**Phosphatidylinositol N-acetylglucosaminyltransferase subunit H (PIGH) in Homo sapiens**

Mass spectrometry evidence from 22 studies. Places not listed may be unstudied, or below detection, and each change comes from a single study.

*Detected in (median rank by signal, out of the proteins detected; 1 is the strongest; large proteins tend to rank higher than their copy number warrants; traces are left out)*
* patient-derived tumoroids [#4400 of 6600 (1 study)]
* retinal pigment epithelium [#4700 of 7100 (1 study)]
* HEK293 cells [#5500 of 9500 (2 studies, 3900 to 7000)]
* HEK293T cells [#5400 of 8200 (4 studies, 4500 to 6200)]
* MCF7 cells [#5500 of 8300 (2 studies, 5400 to 5600)]
* Merkel cell carcinoma xenograft tumor (Homo sapiens with Mus musculus) [#6500 of 11000 (1 study)]
* SH-SY5Y cells [#6000 of 8900 (2 studies, 5500 to 6400)]
* SK-MEL-28 cells [#6800 of 11000 (1 study)]
* MDA-MB-468 cells [#6800 of 11000 (1 study)]
* 1321N1 cells [#7200 of 11000 (1 study)]

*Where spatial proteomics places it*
* endoplasmic reticulum (UniProt gives cytoplasm) [HEK293 cells]

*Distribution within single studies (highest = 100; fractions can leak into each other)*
* HCC1419 cells 100, T47D cells 75, MCF7 cells 67, MDA-MB-157 cells 51, down to BT-20 cells 43

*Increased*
* embryoid body differentiation vs undifferentiated stem cells [embryoid bodies differentiated from human HS980 embryonic stem cells vs human HS980 embryonic stem cells]: 1.7x (n=3)
* day 7 of neuronal induction vs undifferentiated iPSCs [human iPSC-derived cells carrying doxycycline-inducible NGN2, cultured feeder-free]: 2.3x (n=3)
* day 14 of neuronal induction vs undifferentiated iPSCs [human iPSC-derived cells carrying doxycycline-inducible NGN2, cultured feeder-free]: 1.9x (n=3)
* STARD7 shRNA knockdown vs control shRNA [human MCF7 breast cancer cells]: 1.8x (n=3)
* wheldone (1 µM, 24 h) vs DMSO [human OV231 ovarian cancer cells]: 1.5x (n=3)

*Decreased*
* 12 h after enzymatic dissociation vs undissociated monolayer [human induced pluripotent stem cell-derived retinal pigment epithelium monolayers]: 1.3x (n=3)
* 10 µM TBBPA vs DMSO (8 days) [in vitro differentiated human SGBS adipocytes]: 2.3x (n=4)
* 10 µM TCBPA vs DMSO (8 days) [in vitro differentiated human SGBS adipocytes]: 1.6x (n=4)

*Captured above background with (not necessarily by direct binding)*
* FLAG-USP19 pull-down vs FLAG-MXRA8 pull-down [anti-FLAG pull-downs from human HEK293T cells]: 2.4x (n=4)

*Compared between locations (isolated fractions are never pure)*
* membrane/organelle fraction vs cytosol, resting cells [Homo sapiens CD4+ T cells]: 4.3x higher (n=3)